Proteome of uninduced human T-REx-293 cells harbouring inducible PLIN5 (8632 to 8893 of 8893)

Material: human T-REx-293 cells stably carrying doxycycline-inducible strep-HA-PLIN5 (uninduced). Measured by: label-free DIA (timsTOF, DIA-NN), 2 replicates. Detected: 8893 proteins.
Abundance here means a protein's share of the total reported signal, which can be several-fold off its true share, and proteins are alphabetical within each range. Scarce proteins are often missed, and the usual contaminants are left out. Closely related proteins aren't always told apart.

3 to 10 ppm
Long-chain-fatty-acid--CoA ligase 6 (ACSL6); Adenylosuccinate synthetase isozyme 1 (ADSS1); Mitochondrial 10-formyltetrahydrofolate dehydrogenase (ALDH1L2); Anthrax toxin receptor 2 (ANTXR2); Rho guanine nucleotide exchange factor 28 (ARHGEF28); Bone morphogenetic protein 6 (BMP6); BTB/POZ domain-containing protein 7 (BTBD7); Uncharacterized protein C6orf136 (C6orf136); Voltage-dependent L-type calcium channel subunit beta-3 (CACNB3/CACNB2); Calpain-5 (CAPN5); Caspase recruitment domain-containing protein 6 (CARD6); Coiled-coil and C2 domain-containing protein 2A (CC2D2A); Serine/threonine-protein kinase MRCK gamma (CDC42BPG); Cyclin-dependent kinase inhibitor 1 (CDKN1A); Centrosomal protein of 295 kDa (CEP295); Centrosomal protein of 68 kDa (CEP68); Cell growth regulator with EF hand domain protein 1 (CGREF1).
Cbp/p300-interacting transactivator 2 (CITED2); CXADR-like membrane protein (CLMP); CCHC-type zinc finger nucleic acid binding protein (CNBP); Centlein (CNTLN); Carboxypeptidase Q (CPQ); NADH-cytochrome b5 reductase 2 (CYB5R2); Protein DBF4 homolog A (DBF4); Cytoplasmic dynein 1 intermediate chain 1 (DYNC1I1); Protein FAM161A (FAM161A); Protein FAM219B (FAM219B); FYN-binding protein 1 (FYB1); GRB2-associated-binding protein 2 (GAB2); Growth arrest-specific protein 1 (GAS1); Glutathione peroxidase 3 (GPX3); Glutathione S-transferase Mu 2 (GSTM2); DNA-binding protein inhibitor ID-1 (ID1); Protein inturned (INTU).
Interferon regulatory factor 2 (IRF2); Potassium voltage-gated channel subfamily KQT member 5 (KCNQ5); Krueppel-like factor 5 (KLF5); Laminin subunit alpha-3 (LAMA3); Lysosomal-associated transmembrane protein 4A (LAPTM4A); Microcephalin (MCPH1); Methyltransferase-like protein 25B (METTL25B); MICAL-like protein 2 (MICALL2); Nuclear factor of activated T-cells, cytoplasmic 2 (NFATC2); Neuromedin-U (NMU); Atrial natriuretic peptide receptor 1 (NPR1); NTF2-related export protein 2 (NXT2); OTU domain-containing protein 1 (OTUD1); Phosphoglucomutase-like protein 5 (PGM5); Type 2 phosphatidylinositol 4,5-bisphosphate 4-phosphatase (PIP4P2); Zinc finger protein PLAG1 (PLAG1); Pleckstrin homology domain-containing family A member 8 (PLEKHA8).
Plexin-B1 (PLXNB1); Protein PMS2CL (PMS2CL); Serine/threonine-protein phosphatase 2A regulatory subunit B'' subunit alpha (PPP2R3A); 5'-AMP-activated protein kinase subunit gamma-2 (PRKAG2); Serine protease 23 (PRSS23); Ras-associating and dilute domain-containing protein (RADIL); Rab-interacting lysosomal protein (RILP); Ribonuclease P protein subunit p25 (RPP25); Phosphatidylcholine:ceramide cholinephosphotransferase 2 (SGMS2); SH3 domain-binding protein 5-like (SH3BP5L); Protein SLX4IP (SLX4IP); Small integral membrane protein 1 (SMIM1); Clathrin coat assembly protein AP180 (SNAP91); Alpha-1-syntrophin (SNTA1); Sorting nexin-16 (SNX16); Suppressor of cytokine signaling 6 (SOCS6); Sphingosine kinase 1 (SPHK1).
DNA repair-scaffolding protein (SPIDR); Transcription initiation factor TFIID subunit 4B (TAF4B); THAP domain-containing protein 10 (THAP10); Thyroid hormone receptor alpha (THRA); Talin rod domain-containing protein 1 (TLNRD1); Tumor necrosis factor alpha-induced protein 2 (TNFAIP2); Tubulin beta-1 chain (TUBB1); Ubiquitin/ISG15-conjugating enzyme E2 L6 (UBE2L6); Ubiquitin-conjugating enzyme E2 Q2 (UBE2Q2); Protein KIBRA (WWC1); Zinc finger and BTB domain-containing protein 4 (ZBTB4); Zinc finger MIZ domain-containing protein 1 (ZMIZ1); Zinc finger protein 263 (ZNF263); Zinc finger protein 391 (ZNF391); Zinc finger protein 551 (ZNF551); Zinc finger protein 566 (ZNF566); Zinc finger protein 620 (ZNF620).
Zinc finger protein 777 (ZNF777); Uncharacterized protein ZSWIM9 (ZSWIM9).

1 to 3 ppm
ATP-binding cassette sub-family C member 3 (ABCC3); Phospholipase ABHD3 (ABHD3); Protein ABHD8 (ABHD8); Long-chain-fatty-acid--CoA ligase 5 (ACSL5); AF4/FMR2 family member 3 (AFF3); AFG1-like ATPase (AFG1L); A-kinase anchor protein 5 (AKAP5); Aldo-keto reductase family 1 member C2 (AKR1C2/AKR1C1); Aldehyde dehydrogenase 1A1 (ALDH1A1); Ankyrin repeat family A protein 2 (ANKRA2); Rho guanine nucleotide exchange factor 17 (ARHGEF17); Rho guanine nucleotide exchange factor 35 (ARHGEF35/ARHGEF5); ADP-ribosylation factor-like protein 4A (ARL4A); Ankyrin repeat and SOCS box protein 9 (ASB9); Ataxin-7-like protein 3B (ATXN7L3B); BAH and coiled-coil domain-containing protein 1 (BAHCC1); Homeobox protein BarH-like 2 (BARX2); BRD4-interacting chromatin-remodeling complex-associated protein-like (BICRAL); BLOC-1-related complex subunit 8 (BORCS8); Bone marrow stromal antigen 2 (BST2); UPF0547 protein C16orf87 (C16orf87); C2 domain-containing protein 2 (C2CD2); Caspase recruitment domain-containing protein 19 (CARD19); Caspase-9 (CASP9); Coiled-coil domain-containing protein 120 (CCDC120); CUB domain-containing protein 1 (CDCP1); Cell cycle exit and neuronal differentiation protein 1 (CEND1); Cilia- and flagella-associated protein 418 (CFAP418); Coiled-coil-helix-coiled-coil-helix domain-containing protein 7 (CHCHD7); Carbohydrate sulfotransferase 7 (CHST7).
Cytochrome c oxidase assembly factor 4 homolog, mitochondrial (COA4); Collagen alpha-1(XII) chain (COL12A1); Beta-catenin-interacting protein 1 (CTNNBIP1); Pro-cathepsin H (CTSH); Diacylglycerol kinase theta (DGKQ); Dihydropyrimidine dehydrogenase [NADP(+)] (DPYD); tRNA-dihydrouridine(20a/20b) synthase [NAD(P)+]-like (DUS4L); RNA polymerase II elongation factor ELL3 (ELL3); DNA excision repair protein ERCC-8 (ERCC8); Coagulation factor XI (F11); Protein NOXP20 (FAM114A1); Membrane protein FAM174A (FAM174A); Protein FAM222B (FAM222B); Fanconi anemia group C protein (FANCC); Fibulin-1 (FBLN1); Forkhead box protein P2 (FOXP2); GA-binding protein subunit beta-2 (GABPB2); G antigen 1 (GAGE1); Polypeptide N-acetylgalactosaminyltransferase 6 (GALNT6); Growth arrest-specific protein 6 (GAS6); Zinc finger protein GLI4 (GLI4); Glycosylated lysosomal membrane protein (GLMP); Guanine nucleotide-binding protein G(I)/G(S)/G(O) subunit gamma-10 (GNG10); Protein Aster-B (GRAMD1B); General transcription factor II-I repeat domain-containing protein 1 (GTF2IRD1); Transcription factor IIIA (GTF3A); Guanylate cyclase soluble subunit alpha-1 (GUCY1A1); Histone H1.1 (H1-1); Hepatocyte growth factor activator serine protease (HGFAC); Homeobox protein Hox-B4 (HOXB4).
Hydroxylysine kinase (HYKK); Islet cell autoantigen 1 (ICA1); Immediate early response gene 2 protein (IER2); Interferon-induced protein with tetratricopeptide repeats 3 (IFIT3); Interferon-induced transmembrane protein 3 (IFITM3); Interleukin-1 receptor accessory protein (IL1RAP); Interleukin-3 receptor subunit alpha (IL3RA); Immortalization up-regulated protein (IMUP); Integrin beta-4 (ITGB4); Bifunctional peptidase and (3S)-lysyl hydroxylase JMJD7 (JMJD7); Potassium channel subfamily K member 1 (KCNK1); BTB/POZ domain-containing protein KCTD20 (KCTD20); Lysine-specific demethylase 4C (KDM4C); Kelch-like protein 23 (KLHL23); Kelch-like protein 36 (KLHL36); Inactive histone-lysine N-methyltransferase 2E (KMT2E); Histone-lysine N-methyltransferase KMT5B (KMT5B); Laminin subunit alpha-1 (LAMA1); Mitogen-activated protein kinase 6 (MAPK6); MAP/microtubule affinity-regulating kinase 4 (MARK4); Midkine (MDK); RNA-binding protein MEX3B (MEX3B); Major vault protein (MVP); Myogenesis-regulating glycosidase (MYORG); Negative regulator of P-body association (NBDY); Nectin-3 (NECTIN3); Endonuclease 8-like 1 (NEIL1); Actin remodeling regulator NHS (NHS); Protein naked cuticle homolog 2 (NKD2); N-myc-interactor (NMI).
Dehydrodolichyl diphosphate synthase complex subunit NUS1 (NUS1); Oligophrenin-1 (OPHN1); Protocadherin-12 (PCDH12); Protocadherin gamma-A9 (PCDHGA9); Procollagen C-endopeptidase enhancer 2 (PCOLCE2); cGMP-inhibited 3',5'-cyclic phosphodiesterase 3A (PDE3A); E3 ubiquitin-protein ligase PDZRN3 (PDZRN3); Post-GPI attachment to proteins factor 6 (PGAP6); Phosphatidylinositol N-acetylglucosaminyltransferase subunit H (PIGH); Serine/threonine-protein kinase pim-2 (PIM2); DNA-directed RNA polymerase I subunit RPA12 (POLR1H); Ribonuclease P/MRP protein subunit POP5 (POP5); Periostin (POSTN); Protein phosphatase 1 regulatory subunit 14A (PPP1R14A); Protein phosphatase 1 regulatory subunit 37 (PPP1R37); Peroxisome proliferator-activated receptor gamma coactivator-related protein 1 (PPRC1); Phosphatidylinositol 3,4,5-trisphosphate-dependent Rac exchanger 1 protein (PREX1); PH and SEC7 domain-containing protein 4 (PSD4); Rap guanine nucleotide exchange factor 5 (RAPGEF5); RNA-binding protein 48 (RBM48); Regucalcin (RGN); E3 ubiquitin-protein ligase RNFT2 (RNFT2); Ribosomal protein S6 kinase delta-1 (RPS6KC1); Reticulon-4 receptor (RTN4R); Semaphorin-6D (SEMA6D); SH3 domain-binding protein 2 (SH3BP2); Single-minded homolog 1 (SIM1); GDP-fucose transporter 1 (SLC35C1); Transcription factor SOX-12 (SOX12); Transcription factor SOX-5 (SOX5/SOX6).
SRC kinase signaling inhibitor 1 (SRCIN1); SLIT-ROBO Rho GTPase-activating protein 3 (SRGAP3); Beta-galactoside alpha-2,6-sialyltransferase 1 (ST6GAL1); Serine/threonine-protein kinase 36 (STK36); Serine/threonine/tyrosine-interacting protein (STYX); TBC1 domain family member 14 (TBC1D14); TBC1 domain family member 2A (TBC1D2); T-box transcription factor TBX2 (TBX2); V-type proton ATPase 116 kDa subunit a 3 (TCIRG1); Transcriptional enhancer factor TEF-3 (TEAD4); Transcription factor Dp-2 (TFDP2); Transcription factor EB (TFEB); Protein THEMIS2 (THEMIS2); Rho guanine nucleotide exchange factor TIAM2 (TIAM2); Metalloproteinase inhibitor 3 (TIMP3); Transmembrane and coiled-coil domain-containing protein 4 (TMCO4); Transmembrane protein 87B (TMEM87B); TP53-regulated inhibitor of apoptosis 1 (TRIAP1); Tripartite motif-containing protein 29 (TRIM29); E3 ubiquitin-protein ligase TRIM37 (TRIM37); Tetratricopeptide repeat protein 39B (TTC39B); Tumor suppressor candidate gene 1 protein (TUSC1); Thioredoxin-interacting protein (TXNIP); UBAP1-MVB12-associated (UMA)-domain containing protein 1 (UMAD1); Protein N-lysine methyltransferase METTL21D (VCPKMT); Wilms tumor protein (WT1); Protein WWC3 (WWC3); Palmitoyltransferase ZDHHC12 (ZDHHC12); Zinc finger protein 136 (ZNF136); Zinc finger protein 280D (ZNF280D).
Zinc finger protein 407 (ZNF407); Zinc finger protein 410 (ZNF410); Zinc finger protein 529 (ZNF529); Zinc finger protein 652 (ZNF652); Zinc finger protein 772 (ZNF772); Zinc finger and SCAN domain-containing protein 5A (ZSCAN5A); Zinc finger X-linked protein ZXDB (ZXDB).

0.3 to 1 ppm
Protein ABHD15 (ABHD15); Bone morphogenetic protein receptor type-2 (BMPR2); Complement receptor type 1 (CR1); Protein dpy-30 homolog (DPY30); Histone-lysine N-methyltransferase EZH1 (EZH1); Guanine deaminase (GDA); Serine protease HTRA1 (HTRA1); Histone-lysine N-methyltransferase KMT5C (KMT5C); Nucleolar protein 4-like (NOL4L); Nuclear receptor-interacting protein 1 (NRIP1); [Pyruvate dehydrogenase (acetyl-transferring)] kinase isozyme 4, mitochondrial (PDK4); cAMP-dependent protein kinase inhibitor beta (PKIB); 1-phosphatidylinositol 4,5-bisphosphate phosphodiesterase delta-1 (PLCD1); POC1 centriolar protein homolog B (POC1B); Succinate dehydrogenase assembly factor 4, mitochondrial (SDHAF4); Toll-like receptor 3 (TLR3); Transcriptional-regulating factor 1 (TRERF1); Tribbles homolog 3 (TRIB3).